Equus caballus ACAT1 Acetyl-CoA acetyltransferase, mitochondrial

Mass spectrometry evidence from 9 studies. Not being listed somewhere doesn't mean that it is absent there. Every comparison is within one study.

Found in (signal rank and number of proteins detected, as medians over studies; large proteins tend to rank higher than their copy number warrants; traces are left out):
- left ventricle: #62 of 3600 (2 studies, 52 to 72)
- right ventricle: #80 of 4600 (1 study)
- right atrium: #110 of 3900 (2 studies, 88 to 120)
- left atrium: #140 of 3100 (3 studies, 86 to 310)
- superficial digital flexor tendon: #360 of 4600 (1 study)
- common digital extensor tendon: #340 of 3800 (1 study)
- deep digital flexor tendon: #410 of 3900 (1 study)
- yolk sac fluid: #190 of 660 (1 study)
- myofibroblasts: #440 of 3200 (1 study)
- dental pulp: #310 of 880 (1 study)
- endometrium: #490 of 2000 (1 study)
- articular cartilage: #920 of 3000 (1 study)